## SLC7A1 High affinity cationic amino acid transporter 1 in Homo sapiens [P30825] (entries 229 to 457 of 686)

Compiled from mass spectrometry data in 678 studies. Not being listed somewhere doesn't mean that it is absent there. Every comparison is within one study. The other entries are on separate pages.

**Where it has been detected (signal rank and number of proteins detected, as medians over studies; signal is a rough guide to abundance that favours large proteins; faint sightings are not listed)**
* aortic endothelial cells	rank 3500 of 8600 (1 study)
* NIH:OVCAR-3 cells	rank 2700 of 4900 (1 study)
* bone marrow mesenchymal stromal cells	rank 2700 of 4800 (2 studies, 2500 to 2800)
* RKO cells	rank 3200 of 7100 (4 studies, 2600 to 4500)
* SK-MEL-2 cells	rank 3100 of 6600 (1 study)
* K562 cells	rank 3300 of 7200 (12 studies, middle half 2700 to 3500)
* Ishikawa cells	rank 2800 of 5400 (2 studies, 1900 to 3800)
* differentiated neural progenitor cells	rank 3000 of 5900 (1 study)
* HEL cells	rank 2900 of 5500 (1 study)
* A549-ACE2 cells (Homo sapiens with Severe acute respiratory syndrome coronavirus 2)	rank 3100 of 6300 (1 study)
* A549 cells (Homo sapiens with Influenza B virus)	rank 2900 of 5300 (1 study)
* RC-K8 cells	rank 3500 of 7800 (1 study)
* MDA-MB-468 cells	rank 3200 of 6700 (3 studies, 1900 to 5500)
* glioma stem cells	rank 3600 of 8500 (2 studies, 1400 to 5800)
* cholangiocytes	rank 3400 of 7500 (1 study)
* ovarian clear cell carcinoma cells	rank 3100 of 6100 (1 study)
* brain	rank 3100 of 6300 (1 study)
* liver endothelial cells	rank 3600 of 8400 (1 study)
* OCI-AML3 cells	rank 2600 of 4300 (3 studies, 2100 to 3900)
* MCF7 and T47D cells	rank 3400 of 7400 (1 study)
* meibomian gland carcinoma cells	rank 2400 of 3800 (1 study)
* Calu-3 cells	rank 3500 of 7400 (2 studies, 3400 to 3500)
* HUVEC	rank 3500 of 7500 (4 studies, 2100 to 4600)
* Calu-3 cells (Homo sapiens with Severe acute respiratory syndrome coronavirus 2)	rank 3500 of 7400 (3 studies, 3200 to 3800)
* Hep3B2.1-7 cells	rank 3300 of 6600 (1 study)
* patient-derived glioblastoma cells	rank 2600 of 4100 (1 study)
* SeAx cells	rank 2400 of 3500 (1 study)
* 1321N1 cells	rank 4200 of 11000 (1 study)
* KG-1 cells	rank 3100 of 6000 (1 study)
* THP-1 macrophages	rank 2900 of 4900 (1 study)
* articular chondrocytes	rank 3500 of 7200 (1 study)
* HUVEC-CS cells	rank 3100 of 5900 (1 study)
* AsPC-1 cells	rank 3300 of 6700 (1 study)
* JeKo-1 cells	rank 3000 of 5500 (1 study)
* 293T cells	rank 3000 of 5400 (2 studies, 1300 to 4700)
* cancer cell lines	rank 3400 of 6600 (1 study)
* MFM223 and MDA-MB-231 cells	rank 3500 of 6900 (1 study)
* HFF-1 cells (Homo sapiens with Human betaherpesvirus 5)	rank 3000 of 5100 (1 study)
* dermal microvascular endothelial cells	rank 3400 of 6700 (2 studies, 2600 to 4300)
* KURAMOCHI cells	rank 3000 of 5100 (1 study)
* WaGa cells (Homo sapiens with Merkel cell polyomavirus)	rank 2700 of 4200 (1 study)
* GP2d cells	rank 3300 of 6200 (1 study)
* brain microvascular endothelial cells	rank 3400 of 6500 (2 studies, 3300 to 3500)
* MRC-5 cells (Homo sapiens with Simian adenovirus Y25 with Severe acute respiratory syndrome coronavirus 2)	rank 3300 of 5900 (1 study)
* NBL-S cells	rank 2700 of 3900 (1 study)
* U-937 cells	rank 3400 of 6100 (4 studies, 1800 to 3500)
* Flp-In 293 cells	rank 3800 of 7700 (1 study)
* WM239A cells	rank 3600 of 7200 (1 study)
* placenta barrier model	rank 3600 of 7000 (1 study)
* HT-1080 cells	rank 3500 of 6600 (4 studies, 2700 to 3900)
* lung endothelial cells	rank 4000 of 8500 (1 study)
* kidney endothelial cells	rank 4000 of 8500 (1 study)
* mesenchymal stem cells	rank 2900 of 4500 (2 studies, 1700 to 4100)
* ML-2 cells	rank 3300 of 5800 (1 study)
* HBEC3-KT cells	rank 3000 of 4600 (1 study)
* NB4 cells	rank 3400 of 6000 (1 study)
* A549-ACE2 cells	rank 3400 of 5700 (2 studies, 3300 to 3400)
* NT2-D1 cells	rank 3100 of 4800 (1 study)
* iPSC-derived cardiomyocytes	rank 3600 of 6500 (3 studies, 2500 to 4000)
* SK-N-BE(2)-C cells	rank 3000 of 4700 (1 study)
* SK-MEL-28 cells	rank 4600 of 11000 (1 study)
* TIG-3 cells	rank 3600 of 6700 (1 study)
* embryonic stem cells	rank 3800 of 7200 (5 studies, 2400 to 4700)
* skin	rank 3200 of 5000 (2 studies, 3100 to 3300)
* GAMG cells	rank 3700 of 7000 (2 studies, 3700 to 3800)
* endothelial cells	rank 3000 of 4300 (1 study)
* HaCaT cells (Homo sapiens with Human alphaherpesvirus 1)	rank 3700 of 6600 (1 study)
* A549 cells (Homo sapiens with Human adenovirus C serotype 5)	rank 3400 of 5600 (1 study)
* bronchial epithelial cells	rank 3400 of 5500 (1 study)
* KG-1a cells	rank 3500 of 6000 (1 study)
* cultured breast cell line	rank 3800 of 6900 (1 study)
* SCC13 cells	rank 3000 of 4400 (1 study)
* D283 Med cells	rank 4500 of 9600 (1 study)
* kidney tubular epithelial cells	rank 4400 of 9200 (1 study)
* cerebral organoids	rank 3800 of 6800 (3 studies, 2800 to 4400)
* bronchial epithelial cells (Homo sapiens with Severe acute respiratory syndrome coronavirus 2)	rank 3400 of 5400 (1 study)
* ovarian tumor	rank 4400 of 8900 (1 study)
* bone marrow plasma cells	rank 3600 of 5900 (1 study)
* ME-1 cells	rank 3500 of 5800 (1 study)
* MDA-MB-231-LM2 cells	rank 3500 of 5600 (1 study)
* iPSC-derived cardioids	rank 3100 of 4600 (1 study)
* neural stem cells	rank 4300 of 8400 (2 studies, 4100 to 4400)
* breast tumor	rank 3200 of 4600 (1 study)
* RS4;11 cells	rank 3600 of 5800 (1 study)
* MOLM-13 cells	rank 3600 of 5800 (3 studies, 1200 to 4700)
* A549 cells (Homo sapiens with Influenza A virus)	rank 3900 of 7100 (2 studies, 3100 to 4800)
* OCI-AML5 cells	rank 3600 of 5900 (1 study)
* H9 embryonic stem cells	rank 3200 of 4600 (1 study)
* HEL92.1.7 cells	rank 3600 of 5800 (1 study)
* AGS cells	rank 3800 of 6400 (2 studies, 3600 to 4000)
* LM2 cells	rank 4100 of 7400 (1 study)
* fibroblasts (Homo sapiens with Human betaherpesvirus 5)	rank 3900 of 6900 (1 study)
* OPM-2 cells	rank 4300 of 8100 (1 study)
* enteroids	rank 3800 of 6300 (1 study)
* SNU-423 cells	rank 3900 of 6600 (1 study)
* bone marrow mesenchymal stem cells	rank 3600 of 5500 (2 studies, 2700 to 4400)
* bronchial epithelial cells (Homo sapiens with Severe acute respiratory syndrome-related coronavirus)	rank 3500 of 5400 (1 study)
* OCI-Ly1 cells	rank 4300 of 7900 (1 study)
* GSC456 glioblastoma stem cells	rank 4100 of 7000 (1 study)
* SKOV3-IP1 cells	rank 3800 of 6300 (1 study)
* iPSC-derived cortical neurons	rank 3600 of 5500 (2 studies, 3100 to 4000)
* UT-7 cells	rank 3700 of 5900 (1 study)
* MRC-5 cells	rank 3800 of 5900 (1 study)
* BT-20 cells	rank 4400 of 8100 (1 study)
* blood outgrowth endothelial cells	rank 4500 of 8300 (1 study)
* Huh7 cells	rank 4200 of 7400 (5 studies, 1800 to 5300)
* cultured adipocytes	rank 3800 of 6000 (1 study)
* endothelial colony forming cells	rank 4500 of 8300 (1 study)
* HFFF-TERT fibroblasts (Homo sapiens with Vaccinia virus)	rank 4100 of 6900 (2 studies, 3700 to 4600)
* exocrine pancreas	rank 4100 of 6700 (1 study)
* SET-2 cells	rank 3800 of 5900 (1 study)
* HFFF-TERT fibroblasts (Homo sapiens with Human betaherpesvirus 5)	rank 4500 of 7800 (1 study)
* LS1034 cells	rank 4500 of 7900 (1 study)
* metastatic pancreatic ductal adenocarcinoma tumor	rank 4300 of 7000 (1 study)
* Caco-2 cells (Homo sapiens with Severe acute respiratory syndrome coronavirus 2)	rank 4400 of 7400 (1 study)
* embryoid bodies	rank 4300 of 7200 (1 study)
* SKM-1 cells	rank 4000 of 6000 (1 study)
* LP-1 cells	rank 4600 of 8100 (1 study)
* cardiac endothelial cells	rank 4800 of 8400 (1 study)
* KM12L4a cells	rank 3900 of 5600 (1 study)
* choroid plexus organoids	rank 4100 of 6300 (1 study)
* fibroblasts (Homo sapiens with human cytomegalovirus)	rank 4200 of 6600 (1 study)
* HFFF-TERT fibroblasts (Homo sapiens with human cytomegalovirus)	rank 4500 of 7300 (1 study)
* A549-ACE2 cells (Homo sapiens with Severe acute respiratory syndrome-related coronavirus)	rank 4000 of 5700 (1 study)
* SD-1 cells	rank 4000 of 5700 (1 study)
* SEM cells	rank 4800 of 8100 (1 study)
* valve interstitial cells	rank 4600 of 7600 (1 study)
* urothelial cells	rank 4600 of 7500 (1 study)
* colon goblet cells	rank 4400 of 6800 (1 study)
* giant cell tumor of bone cells	rank 4500 of 7000 (1 study)
* iPSC-derived neural cells	rank 5000 of 8300 (1 study)
* 293T cells (Homo sapiens with Severe acute respiratory syndrome coronavirus 2)	rank 4800 of 7600 (1 study)
* iPSC-derived midbrain dopaminergic neurons	rank 4600 of 6800 (2 studies, 4200 to 4900)
* medulloblastoma tumor	rank 5100 of 8300 (1 study)
* urothelial cells (Homo sapiens with BK polyomavirus)	rank 4900 of 7500 (1 study)
* iPSC-derived dopaminergic neurons	rank 5300 of 8800 (1 study)
* medulloblastoma	rank 5000 of 7700 (2 studies)
* MM.1S cells	rank 4800 of 6800 (3 studies, 3300 to 5200)
* retinal pigment epithelium	rank 4900 of 7100 (1 study)
* iPSC-derived retinal pigment epithelium	rank 5000 of 7600 (1 study)
* prefrontal cortex	rank 5800 of 8500 (1 study)

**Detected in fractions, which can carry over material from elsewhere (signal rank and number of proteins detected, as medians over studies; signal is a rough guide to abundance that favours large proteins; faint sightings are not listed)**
* T128 cells, cell surface	rank 25 of 2800 (1 study)
* OVCAR-8 cells, cell surface	rank 62 of 1300 (1 study)
* AMO-1 cells, cell surface	rank 99 of 2600 (3 studies, 71 to 160)
* RS4;11 cells, cell surface	rank 110 of 2600 (1 study)
* REH cells, cell surface	rank 110 of 2300 (1 study)
* SUP-B15 cells, cell surface	rank 120 of 2300 (1 study)
* myeloma cell lines, cell surface	rank 76 of 850 (1 study)
* B-ALL cell lines, cell surface	rank 74 of 750 (1 study)
* L363 cells, cell surface	rank 160 of 3000 (1 study)
* EBV B lymphoblastoid cells, cell surface	rank 160 of 2700 (1 study)
* MIA PaCa-2 cells, cell surface	rank 120 of 1300 (1 study)
* TOM-1 cells, cell surface	rank 160 of 2300 (1 study)
* lung adenocarcinoma cell lines, membranes	rank 170 of 2200 (1 study)
* ARH-77 cells, cell surface	rank 190 of 2500 (1 study)
* CD138+ myeloma plasma cells, cell surface	rank 86 of 510 (1 study)
* RPMI 8226 cells, cell surface	rank 210 of 2900 (2 studies, 150 to 260)
* B cells, cell surface (Homo sapiens with Human gammaherpesvirus 4)	rank 78 of 410 (1 study)
* SH-SY5Y cells, cell surface	rank 180 of 2300 (1 study)
* KOPN-8 cells, cell surface	rank 180 of 2100 (1 study)
* SEM cells, cell surface	rank 220 of 2400 (1 study)
* MCF10A cells, extracellular vesicles	rank 150 of 1000 (1 study)
* HF-TERT fibroblasts, cell surface (Homo sapiens with human cytomegalovirus)	rank 200 of 1700 (1 study)
* HEK293T cells, lysosomes	rank 280 of 2700 (1 study)
* HFFF-TERT fibroblasts, cell surface	rank 230 of 1900 (2 studies, 200 to 260)
* IMR-5 cells, plasma membrane	rank 370 of 4500 (1 study)
* plasma cells, cell surface	rank 330 of 3500 (1 study)
* THP-1 cells, cell surface	rank 140 of 540 (1 study)
* IMR-90 cells, soluble fraction	rank 500 of 7100 (1 study)
* BV-173 cells, cell surface	rank 300 of 2500 (1 study)
* N/TERT keratinocytes, cell surface	rank 330 of 2800 (1 study)
* pancreatic stellate cells, cell surface	rank 260 of 1800 (1 study)
* MT-2 cells, extracellular vesicles (Homo sapiens with human T-lymphotropic virus 1)	rank 150 of 570 (1 study)
* C91/PL cells, virions (Homo sapiens with Human T-lymphotropic virus 1)	rank 310 of 2100 (1 study)
* SHEP21N cells, membranes	rank 390 of 3200 (1 study)
* HaCaT cells, cell surface	rank 230 of 1100 (1 study)
* ARPE-19 cells, extracellular vesicles	rank 300 of 1700 (1 study)
* LAPC-4 cells, extracellular vesicles	rank 550 of 5600 (1 study)
* PC-3 cells, extracellular vesicles	rank 190 of 670 (1 study)
* ARPE-19 cells, early endosomes	rank 380 of 2600 (1 study)
* SH-SY5Y cells, plasma membrane	rank 520 of 4600 (1 study)
* myeloma plasma cells, cell surface	rank 340 of 2000 (1 study)
* Jurkat cells, extracellular vesicles	rank 490 of 4100 (2 studies, 360 to 620)
* PANC-1 cells, cell surface	rank 290 of 1400 (1 study)
* A3.01 cells, extracellular vesicles	rank 220 of 770 (1 study)
* MCF7 cells, extracellular vesicles	rank 250 of 940 (1 study)
* NBL-S cells, plasma membrane	rank 580 of 4800 (1 study)
* Kelly cells, plasma membrane	rank 490 of 3400 (1 study)
* P493-6 cells, membranes	rank 470 of 2700 (1 study)
* ARPE-19 cells, late endosomes	rank 440 of 2400 (1 study)
* A549 cells, early endosomes (Homo sapiens with Influenza A virus)	rank 780 of 7400 (1 study)
* MM.1S cells, cell surface	rank 490 of 2900 (1 study)
* NGP cells, plasma membrane	rank 670 of 5500 (1 study)
* RL95-2 cells, extracellular vesicles	rank 350 of 1400 (1 study)
* MDA-MB-231 cells, extracellular vesicles	rank 400 of 1800 (4 studies, 270 to 540)
* cardiac progenitor cells, extracellular vesicles	rank 340 of 1300 (1 study)
* rhabdomyosarcoma cells, membranes	rank 640 of 4500 (1 study)
* A549 cells, late endosomes (Homo sapiens with Influenza A virus)	rank 870 of 7200 (1 study)
* vascular smooth muscle cells, extracellular vesicles	rank 650 of 3900 (1 study)
* cerebral cortex, microvessels	rank 840 of 6100 (1 study)
* glioblastoma cells, mitochondria-associated membranes	rank 950 of 7500 (1 study)
* NB-EBC1 cells, plasma membrane	rank 780 of 5000 (1 study)
* PANC-1 cells, extracellular vesicles	rank 570 of 2500 (1 study)
* BEL-1 cells, cell surface	rank 550 of 2300 (1 study)
* SK-N-BE(2)-C cells, plasma membrane	rank 810 of 4900 (1 study)
* NLF cells, plasma membrane	rank 770 of 4300 (1 study)
* HEK293T cells, extracellular vesicles	rank 580 of 2300 (4 studies, 410 to 1100)
* PNT2 cells, membranes	rank 670 of 3000 (1 study)
* metastatic melanoma tissue, extracellular vesicles	rank 970 of 6000 (1 study)
* iPSC-derived astrocytes, extracellular vesicles	rank 660 of 2700 (1 study)
* MOLM-14 cells, extracellular vesicles	rank 680 of 2800 (1 study)
* DOK cells, migrasomes	rank 620 of 2300 (1 study)
* neuroblastoma xenograft, plasma membrane	rank 900 of 4300 (1 study)
* HEK293 cells, mitochondria	rank 1200 of 7000 (2 studies, 950 to 1500)
* HCT116 cells, nucleus	rank 1000 of 4700 (1 study)
* foreskin fibroblasts, cytoplasm	rank 1100 of 5900 (1 study)
* MRC-5 cells, membranes	rank 820 of 2800 (1 study)
* induced pluripotent stem cells, mitochondria-enriched membranes	rank 940 of 3300 (1 study)
* IMR-90 cells, insoluble fraction	rank 1700 of 7300 (1 study)

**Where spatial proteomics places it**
* plasma membrane	Flp-In 293 cells, MRC-5 cells, fibroblasts, U2OS cells, HEK293 cells, SGBS preadipocytes, iNeurons, CFBE41o- cells, A549 cells

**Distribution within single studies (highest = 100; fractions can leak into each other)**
* hCMEC/D3 cells plasma membrane 100, hCMEC/D3 cells crude membranes 53, HBMEC/ciB cells plasma membrane 24, HBMEC/ciB cells crude membranes 13
* BT-549 cells 100, HCC1187 cells 56, HCC1937 cells 54, HCC70 cells 48, down to HCC1569 cells 36
* BT-549 cells 100, MDA-MB-231 cells 70, HCC2157 cells 46, HCC1599 cells 41, down to HCC1937 cells 30
* foreskin fibroblasts 100, induced pluripotent stem cells 55, embryoid bodies 36
* foreskin fibroblasts 100, embryonic stem cells 74, embryoid bodies 57
* foreskin fibroblasts 100, embryonic stem cells 56, embryoid bodies 41
* REH cells cell surface 100, SUP-B15 cells cell surface 71, RS4;11 cells cell surface 70, EBV B lymphoblastoid cells cell surface 65, down to BEL-1 cells cell surface 9
* HL-60 cells 100, SIG-M5 cells 70, PLB-985 cells 66, PL-21 cells 63, down to Kasumi-1 cells 17
* COR-L24 cells 100, KYSE-270 cells 67, SU.86.86 cells 41, TT cells 2